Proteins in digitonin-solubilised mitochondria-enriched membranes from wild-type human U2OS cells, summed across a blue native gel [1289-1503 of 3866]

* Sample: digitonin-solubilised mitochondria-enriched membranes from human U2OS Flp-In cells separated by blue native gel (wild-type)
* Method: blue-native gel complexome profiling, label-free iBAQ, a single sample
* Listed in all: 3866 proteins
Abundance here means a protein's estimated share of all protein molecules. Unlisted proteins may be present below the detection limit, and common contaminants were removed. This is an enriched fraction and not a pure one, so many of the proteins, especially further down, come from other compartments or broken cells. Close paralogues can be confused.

| rank | gene name | protein | share (ppm) | known location |
| --- | --- | --- | --- | --- |
| 1289 | SLC12A2 | Solute carrier family 12 member 2 | 79 | basolateral cell membrane |
| 1290 | TXNRD1 | Thioredoxin reductase 1, cytoplasmic | 79 | cytoplasm and nucleus |
| 1291 | SCFD1 | Sec1 family domain-containing protein 1 | 79 | cytoplasm and endoplasmic reticulum |
| 1292 | SEPTIN8 | Septin-8 | 79 | cytoplasm and cytoskeleton |
| 1293 | GNPDA1 | Glucosamine-6-phosphate deaminase 1 | 79 | cytoplasm |
| 1294 | HCCS | Holocytochrome c-type synthase | 78 | mitochondrion and membrane |
| 1295 | DNAJA1 | DnaJ homolog subfamily A member 1 | 78 | membrane and cytoplasm |
| 1296 | SUGT1 | Protein SGT1 homolog | 78 | cytoplasm and nucleus |
| 1297 | IGF2R | Cation-independent mannose-6-phosphate receptor | 77 | Golgi and endosome membrane |
| 1298 | ILVBL | 2-hydroxyacyl-CoA lyase 2 | 77 | endoplasmic reticulum |
| 1299 | ANO10 | Anoctamin-10 | 77 | cell membrane |
| 1300 | AP2S1 | AP-2 complex subunit sigma | 76 | cell membrane and membrane |
| 1301 | UQCC1 | Ubiquinol-cytochrome c reductase complex assembly factor 1 | 76 | mitochondrion and cytoplasmic vesicle |
| 1302 | ECI2 | Enoyl-CoA delta isomerase 2 | 76 | mitochondrion and peroxisome |
| 1303 | TMBIM6 | Bax inhibitor 1 | 76 | endoplasmic reticulum |
| 1304 | DDX19A/DDX19B | ATP-dependent RNA helicase DDX19A | 76 | cytoplasm and nucleus |
| 1305 | BAD | Bcl2-associated agonist of cell death | 76 | mitochondrion and cytoplasm |
| 1306 | SCARB2 | Lysosome membrane protein 2 | 76 | lysosome |
| 1307 | NUBP2 | Cytosolic Fe-S cluster assembly factor NUBP2 | 76 | nucleus and cytoplasm |
| 1308 | ORMDL1 | ORM1-like protein 1 | 75 | endoplasmic reticulum |
| 1309 | EIF4G1 | Eukaryotic translation initiation factor 4 gamma 1 | 75 | cytoplasm and nucleus |
| 1310 | DUSP3 | Dual specificity protein phosphatase 3 | 75 | nucleus and cytoplasm |
| 1311 | HMGA1 | High mobility group protein HMG-I/HMG-Y | 75 | nucleus and chromosome |
| 1312 | ATP6V1A | V-type proton ATPase catalytic subunit A | 75 | cytoplasm and cytosol |
| 1313 | SPNS1 | Protein spinster homolog 1 | 74 | lysosome and mitochondrion |
| 1314 | PPIC | Peptidyl-prolyl cis-trans isomerase C | 74 | cytoplasm |
| 1315 | COPS5 | COP9 signalosome complex subunit 5 | 74 | cytoplasm and cytosol |
| 1316 | ATP6V1B2 | V-type proton ATPase subunit B, brain isoform | 73 | apical cell membrane and melanosome |
| 1317 | GLRX3 | Glutaredoxin-3 | 73 | cytoplasm and cytosol |
| 1318 | FAM210B | Protein FAM210B, mitochondrial | 73 | mitochondrion |
| 1319 | ABHD14B | Putative protein-lysine deacylase ABHD14B | 73 | cytoplasm and nucleus |
| 1320 | TXNRD2 | Thioredoxin reductase 2, mitochondrial | 73 | mitochondrion |
| 1321 | NCS1 | Neuronal calcium sensor 1 | 72 | Golgi and postsynaptic density |
| 1322 | FHL2 | Four and a half LIM domains protein 2 | 72 | cytoplasm and nucleus |
| 1323 | EIF4A2 | Eukaryotic initiation factor 4A-II | 72 |  |
| 1324 | PDE12 | 2',5'-phosphodiesterase 12 | 72 | mitochondrion |
| 1325 | ISCA2 | Iron-sulfur cluster assembly 2 homolog, mitochondrial | 72 | mitochondrion |
| 1326 | SCAMP2 | Secretory carrier-associated membrane protein 2 | 72 | Golgi and recycling endosome membrane |
| 1327 | AP1B1 | AP-1 complex subunit beta-1 | 71 | Golgi and cytoplasmic vesicle |
| 1328 | S100A9 | Protein S100-A9 | 71 | secreted and cytoplasm |
| 1329 | FUBP1 | Far upstream element-binding protein 1 | 71 | nucleus |
| 1330 | NPTN | Neuroplastin | 71 | cell membrane and postsynaptic density |
| 1331 | LAMC1 | Laminin subunit gamma-1 | 71 | secreted and extracellular space |
| 1332 | GNB4 | Guanine nucleotide-binding protein subunit beta-4 | 71 |  |
| 1333 | RBMX/RBMXL1 | RNA-binding motif protein, X chromosome | 71 | nucleus |
| 1334 | TAPBP | Tapasin | 71 | endoplasmic reticulum |
| 1335 | TMED5 | Transmembrane emp24 domain-containing protein 5 | 71 | endoplasmic reticulum and Golgi |
| 1336 | MARS1 | Methionine--tRNA ligase, cytoplasmic | 71 | cytoplasm and cytosol |
| 1337 | DIPK1A | Divergent protein kinase domain 1A | 71 | endoplasmic reticulum |
| 1338 | TKT | Transketolase | 70 |  |
| 1339 | SRPRA | Signal recognition particle receptor subunit alpha | 70 | endoplasmic reticulum |
| 1340 | MALSU1 | Mitochondrial assembly of ribosomal large subunit protein 1 | 70 | mitochondrion |
| 1341 | MRPS15 | Small ribosomal subunit protein uS15m | 70 | mitochondrion |
| 1342 | TXNL1 | Thioredoxin-like protein 1 | 70 | cytoplasm and nucleus |
| 1343 | MCCC1 | Methylcrotonoyl-CoA carboxylase subunit alpha, mitochondrial | 70 | mitochondrion |
| 1344 | CIRBP | Cold-inducible RNA-binding protein | 69 |  |
| 1345 | PUF60 | Poly(U)-binding-splicing factor PUF60 | 69 | nucleus |
| 1346 | SCO1 | Protein SCO1 homolog, mitochondrial | 69 | mitochondrion |
| 1347 | GET3 | ATPase GET3 | 69 | cytoplasm and endoplasmic reticulum |
| 1348 | USP14 | Ubiquitin carboxyl-terminal hydrolase 14 | 69 | cytoplasm and cell membrane |
| 1349 | TIMMDC1 | Complex I assembly factor TIMMDC1, mitochondrial | 69 | mitochondrion |
| 1350 | SEL1L | Protein sel-1 homolog 1 | 69 | endoplasmic reticulum |
| 1351 | MOB1A/MOB1B | MOB kinase activator 1A | 69 |  |
| 1352 | COX15 | Heme A synthase COX15 | 68 | mitochondrion |
| 1353 | LGALS3BP | Galectin-3-binding protein | 68 | secreted and extracellular space |
| 1354 | AASS | Alpha-aminoadipic semialdehyde synthase, mitochondrial | 68 | mitochondrion |
| 1355 | RAB32 | Ras-related protein Rab-32 | 68 | mitochondrion and cytoplasmic vesicle |
| 1356 | RMDN3 | Regulator of microtubule dynamics protein 3 | 68 | mitochondrion and cytoplasm |
| 1357 | GSR | Glutathione reductase, mitochondrial | 68 | mitochondrion and cytoplasm |
| 1358 | MCM7 | DNA replication licensing factor MCM7 | 68 | nucleus and chromosome |
| 1359 | ITPA | Inosine triphosphate pyrophosphatase | 68 | cytoplasm |
| 1360 | ADSL | Adenylosuccinate lyase | 68 |  |
| 1361 | TAGLN | Transgelin | 68 | cytoplasm |
| 1362 | PSME3 | Proteasome activator complex subunit 3 | 67 | nucleus and cytoplasm |
| 1363 | DDRGK1 | DDRGK domain-containing protein 1 | 67 | endoplasmic reticulum |
| 1364 | MIEF1 | Mitochondrial ribosome and complex I assembly factor AltMIEF1 | 67 | mitochondrion |
| 1365 | MRPL34 | Large ribosomal subunit protein bL34m | 67 | mitochondrion |
| 1366 | ETF1 | Eukaryotic peptide chain release factor subunit 1 | 67 | cytoplasm |
| 1367 | SORD | Sorbitol dehydrogenase | 67 | mitochondrion and cell projection |
| 1368 | UTRN | Utrophin | 67 | postsynaptic cell membrane and cytoplasm |
| 1369 | DYNC1LI1 | Cytoplasmic dynein 1 light intermediate chain 1 | 67 | cytoplasm and chromosome |
| 1370 | RPS15 | Small ribosomal subunit protein uS19 | 67 | cytoplasm |
| 1371 | PITPNB | Phosphatidylinositol transfer protein beta isoform | 67 | Golgi and endoplasmic reticulum |
| 1372 | TUSC3 | Dolichyl-diphosphooligosaccharide--protein glycosyltransferase subunit TUSC3 | 66 | endoplasmic reticulum |
| 1373 | DNAJC10 | DnaJ homolog subfamily C member 10 | 66 | endoplasmic reticulum |
| 1374 | FERMT2 | Fermitin family homolog 2 | 66 | cytoplasm and cell cortex |
| 1375 | DNAJC19 | Mitochondrial import inner membrane translocase subunit TIM14 | 66 | mitochondrion |
| 1376 | NUDCD2 | NudC domain-containing protein 2 | 66 | chromosome and centromere |
| 1377 | PPP2R5E | Serine/threonine-protein phosphatase 2A 56 kDa regulatory subunit epsilon isoform | 66 | cytoplasm |
| 1378 | NCBP2AS2 | Protein NCBP2AS2 | 66 |  |
| 1379 | PNP | Purine nucleoside phosphorylase | 65 | cytoplasm |
| 1380 | CLCC1 | Chloride channel CLIC-like protein 1 | 65 | endoplasmic reticulum |
| 1381 | GOSR1 | Golgi SNAP receptor complex member 1 | 65 | Golgi |
| 1382 | ECSIT | Evolutionarily conserved signaling intermediate in Toll pathway, mitochondrial | 65 | cytoplasm and nucleus |
| 1383 | HSD17B11 | Estradiol 17-beta-dehydrogenase 11 | 65 | endoplasmic reticulum and lipid droplet |
| 1384 | SLC52A2 | Solute carrier family 52, riboflavin transporter, member 2 | 65 | cell membrane |
| 1385 | PPOX | Protoporphyrinogen oxidase | 65 | mitochondrion |
| 1386 | GTPBP10 | GTP-binding protein 10 | 65 | nucleus and nucleolus |
| 1387 | CHMP6 | Charged multivesicular body protein 6 | 65 | endomembrane system and endosome membrane |
| 1388 | ATAD1 | Outer mitochondrial transmembrane helix translocase | 65 | mitochondrion and peroxisome |
| 1389 | ACSF2 | Medium-chain acyl-CoA ligase ACSF2, mitochondrial | 65 | mitochondrion |
| 1390 | GLB1 | Beta-galactosidase | 64 | lysosome and cytoplasm |
| 1391 | SLC25A15 | Mitochondrial ornithine transporter 1 | 64 | mitochondrion |
| 1392 | OLA1 | Obg-like ATPase 1 | 64 | cytoplasm and nucleus |
| 1393 | ISOC1 | Isochorismatase domain-containing protein 1 | 64 |  |
| 1394 | ARPC5 | Actin-related protein 2/3 complex subunit 5 | 64 | cytoplasm and cytoskeleton |
| 1395 | NUCB2 | Nucleobindin-2 | 64 | Golgi and membrane |
| 1396 | TFG | Protein TFG | 64 | endoplasmic reticulum |
| 1397 | NUMA1 | Nuclear mitotic apparatus protein 1 | 63 | nucleus and nucleoplasm |
| 1398 | RSL1D1 | Ribosomal L1 domain-containing protein 1 | 63 | nucleus and nucleolus |
| 1399 | NADK2 | NAD kinase 2, mitochondrial | 63 | mitochondrion |
| 1400 | STX8 | Syntaxin-8 | 63 | membrane |
| 1401 | PROCR | Endothelial protein C receptor | 63 | membrane |
| 1402 | DCTN3 | Dynactin subunit 3 | 63 | cytoplasm and cytoskeleton |
| 1403 | ROCK2 | Rho-associated protein kinase 2 | 63 | cytoplasm and cell membrane |
| 1404 | CDS2 | Phosphatidate cytidylyltransferase 2 | 63 | endoplasmic reticulum |
| 1405 | GAA | Lysosomal alpha-glucosidase | 63 | lysosome |
| 1406 | PDLIM4 | PDZ and LIM domain protein 4 | 63 | cytoplasm and cytoskeleton |
| 1407 | RFK | Riboflavin kinase | 63 | cytoplasm |
| 1408 | FHL1 | Four and a half LIM domains protein 1 | 62 |  |
| 1409 | AKR7A2 | Aflatoxin B1 aldehyde reductase member 2 | 62 | mitochondrion and Golgi |
| 1410 | PPP2CA | Serine/threonine-protein phosphatase 2A catalytic subunit alpha isoform | 62 | cytoplasm and nucleus |
| 1411 | SNRPE | Small nuclear ribonucleoprotein E | 62 | cytoplasm and cytosol |
| 1412 | PLXNB2 | Plexin-B2 | 62 | cell membrane |
| 1413 | CAPZB | F-actin-capping protein subunit beta | 62 | cytoplasm and cytoskeleton |
| 1414 | CAND1 | Cullin-associated NEDD8-dissociated protein 1 | 62 | cytoplasm and nucleus |
| 1415 | PYGL | Glycogen phosphorylase, liver form | 62 | cytoplasm and cytosol |
| 1416 | PTPMT1 | Phosphatidylglycerophosphatase and protein-tyrosine phosphatase 1 | 61 | mitochondrion |
| 1417 | PEA15 | Astrocytic phosphoprotein PEA-15 | 61 | cytoplasm |
| 1418 | UBE2M | NEDD8-conjugating enzyme Ubc12 | 61 |  |
| 1419 | ARPC3 | Actin-related protein 2/3 complex subunit 3 | 61 | cytoplasm and cytoskeleton |
| 1420 | GNAO1 | Guanine nucleotide-binding protein G(o) subunit alpha | 61 | cell membrane and membrane |
| 1421 | SRP19 | Signal recognition particle 19 kDa protein | 61 | cytoplasm and nucleus |
| 1422 | PAFAH1B3 | Platelet-activating factor acetylhydrolase IB subunit alpha1 | 61 | cytoplasm |
| 1423 | QPRT | Nicotinate-nucleotide pyrophosphorylase [carboxylating] | 61 |  |
| 1424 | POFUT1 | GDP-fucose protein O-fucosyltransferase 1 | 61 | endoplasmic reticulum |
| 1425 | EMC8 | ER membrane protein complex subunit 8 | 61 | endoplasmic reticulum |
| 1426 | PFDN2 | Prefoldin subunit 2 | 60 | nucleus and cytoplasm |
| 1427 | GPX8 | Probable glutathione peroxidase 8 | 60 | membrane |
| 1428 | YARS1 | Tyrosine--tRNA ligase, cytoplasmic | 60 | cytoplasm and nucleus |
| 1429 | EIF4G2 | Eukaryotic translation initiation factor 4 gamma 2 | 60 |  |
| 1430 | LAMTOR1 | Ragulator complex protein LAMTOR1 | 60 | lysosome and late endosome membrane |
| 1431 | PRCP | Lysosomal Pro-X carboxypeptidase | 60 | lysosome |
| 1432 | AIDA | Axin interactor, dorsalization-associated protein | 60 |  |
| 1433 | HEXA | Beta-hexosaminidase subunit alpha | 60 | lysosome |
| 1434 | RTN3 | Reticulon-3 | 60 | endoplasmic reticulum and Golgi |
| 1435 | CHP1 | Calcineurin B homologous protein 1 | 60 | nucleus and cytoplasm |
| 1436 | PPP3CA | Protein phosphatase 3 catalytic subunit alpha | 59 | cytoplasm and cell membrane |
| 1437 | SF3B3 | Splicing factor 3B subunit 3 | 59 | nucleus |
| 1438 | GHITM | Growth hormone-inducible transmembrane protein | 59 | mitochondrion |
| 1439 | PPA2 | Inorganic pyrophosphatase 2, mitochondrial | 59 | mitochondrion |
| 1440 | PSMD14 | 26S proteasome non-ATPase regulatory subunit 14 | 59 |  |
| 1441 | KPNA4 | Importin subunit alpha-3 | 59 | cytoplasm and nucleus |
| 1442 | SNX12 | Sorting nexin-12 | 59 | membrane |
| 1443 | SURF1 | Surfeit locus protein 1 | 59 | mitochondrion |
| 1444 | DYNLT1 | Dynein light chain Tctex-type 1 | 59 | Golgi and cytoplasm |
| 1445 | TMCO1 | Calcium load-activated calcium channel | 59 | endoplasmic reticulum and Golgi |
| 1446 | NTPCR | Cancer-related nucleoside-triphosphatase | 59 |  |
| 1447 | AIFM2 | Ferroptosis suppressor protein 1 | 59 | lipid droplet and cell membrane |
| 1448 | EMC4 | ER membrane protein complex subunit 4 | 59 | endoplasmic reticulum |
| 1449 | MYH10 | Myosin-10 | 59 | cell projection and lamellipodium |
| 1450 | CPA4 | Carboxypeptidase A4 | 59 | secreted |
| 1451 | EHD4 | EH domain-containing protein 4 | 59 | early endosome membrane and recycling endosome membrane |
| 1452 | MT-ND1 | NADH-ubiquinone oxidoreductase chain 1 | 58 | mitochondrion |
| 1453 | COPZ1 | Coatomer subunit zeta-1 | 58 | cytoplasm and Golgi |
| 1454 | TBCA | Tubulin-specific chaperone A | 58 | cytoplasm and cytoskeleton |
| 1455 | TMUB1 | Transmembrane and ubiquitin-like domain-containing protein 1 | 58 | membrane and postsynaptic cell membrane |
| 1456 | PRKAG1 | 5'-AMP-activated protein kinase subunit gamma-1 | 58 |  |
| 1457 | DNAJB2 | DnaJ homolog subfamily B member 2 | 58 | cytoplasm and nucleus |
| 1458 | RAB6B | Ras-related protein Rab-6B | 58 | Golgi and endoplasmic reticulum |
| 1459 | COPB2 | Coatomer subunit beta' | 58 | cytoplasm and cytosol |
| 1460 | GART | Trifunctional purine biosynthetic protein adenosine-3 | 57 |  |
| 1461 | U2AF2 | Splicing factor U2AF 65 kDa subunit | 57 | nucleus |
| 1462 | SRSF7 | Serine/arginine-rich splicing factor 7 | 57 | nucleus and cytoplasm |
| 1463 | FASTKD5 | FAST kinase domain-containing protein 5, mitochondrial | 57 | mitochondrion |
| 1464 | PRRC1 | Protein PRRC1 | 57 | Golgi and cytoplasm |
| 1465 | TUBB8 | Tubulin beta-8 chain | 57 | cytoplasm and cytoskeleton |
| 1466 | EIF3K | Eukaryotic translation initiation factor 3 subunit K | 57 | nucleus and cytoplasm |
| 1467 | RBP1 | Retinol-binding protein 1 | 56 | cytoplasm and lipid droplet |
| 1468 | NUCB1 | Nucleobindin-1 | 56 | Golgi and cytoplasm |
| 1469 | LPCAT1 | Lysophosphatidylcholine acyltransferase 1 | 56 | endoplasmic reticulum and Golgi |
| 1470 | API5 | Apoptosis inhibitor 5 | 56 | nucleus and cytoplasm |
| 1471 | NUDT9 | ADP-ribose pyrophosphatase, mitochondrial | 56 | mitochondrion |
| 1472 | BCKDHB | 2-oxoisovalerate dehydrogenase subunit beta, mitochondrial | 56 | mitochondrion |
| 1473 | ISCA1 | Iron-sulfur cluster assembly 1 homolog, mitochondrial | 56 | mitochondrion |
| 1474 | DPP3 | Dipeptidyl peptidase 3 | 56 | cytoplasm and cytosol |
| 1475 | DDAH1 | N(G),N(G)-dimethylarginine dimethylaminohydrolase 1 | 56 |  |
| 1476 | MOGS | Mannosyl-oligosaccharide glucosidase | 56 | endoplasmic reticulum |
| 1477 | SYPL1 | Synaptophysin like 1 | 56 |  |
| 1478 | TMEM165 | Putative divalent cation/proton antiporter TMEM165 | 56 | Golgi |
| 1479 | COA7 | Cytochrome c oxidase assembly factor 7 | 56 | mitochondrion |
| 1480 | S100A8 | Protein S100-A8 | 55 | secreted and cytoplasm |
| 1481 | COQ3 | Ubiquinone biosynthesis O-methyltransferase, mitochondrial | 55 | mitochondrion |
| 1482 | CCDC47 | PAT complex subunit CCDC47 | 55 | endoplasmic reticulum and rough endoplasmic reticulum membrane |
| 1483 | EIF4E | Eukaryotic translation initiation factor 4E | 55 | cytoplasm and p-body |
| 1484 | SLC29A1 | Equilibrative nucleoside transporter 1 | 55 | basolateral cell membrane and apical cell membrane |
| 1485 | AARS2 | Alanine--tRNA ligase, mitochondrial | 55 | mitochondrion |
| 1486 | TMEM160 | Transmembrane protein 160 | 55 | mitochondrion |
| 1487 | RHOT1 | Mitochondrial Rho GTPase 1 | 55 | mitochondrion |
| 1488 | NECTIN2 | Nectin-2 | 55 | cell membrane |
| 1489 | PISD | Phosphatidylserine decarboxylase proenzyme, mitochondrial | 54 | mitochondrion and cytoplasm |
| 1490 | GABARAPL2 | Gamma-aminobutyric acid receptor-associated protein-like 2 | 54 | cytoplasmic vesicle and autophagosome |
| 1491 | HMGCS1 | Hydroxymethylglutaryl-CoA synthase, cytoplasmic | 54 | cytoplasm |
| 1492 | SELENOI | Ethanolaminephosphotransferase 1 | 54 | endoplasmic reticulum |
| 1493 | RDX | Radixin | 54 | cell membrane and cytoplasm |
| 1494 | CKS2 | Cyclin-dependent kinases regulatory subunit 2 | 54 |  |
| 1495 | SNRPN/SNRPB | Small nuclear ribonucleoprotein-associated protein N | 54 | nucleus |
| 1496 | GALE | UDP-glucose 4-epimerase | 54 |  |
| 1497 | MTPN | Myotrophin | 54 | cytoplasm and nucleus |
| 1498 | DAGLB | Diacylglycerol lipase-beta | 53 | cell membrane |
| 1499 | PPME1 | Protein phosphatase methylesterase 1 | 53 |  |
| 1500 | EWSR1 | RNA-binding protein EWS | 53 | nucleus and cytoplasm |
| 1501 | SDHAF3 | Succinate dehydrogenase assembly factor 3, mitochondrial | 53 | mitochondrion |
| 1502 | SNRPA1 | U2 small nuclear ribonucleoprotein A' | 53 | nucleus |
| 1503 | SF3A3 | Splicing factor 3A subunit 3 | 53 | nucleus |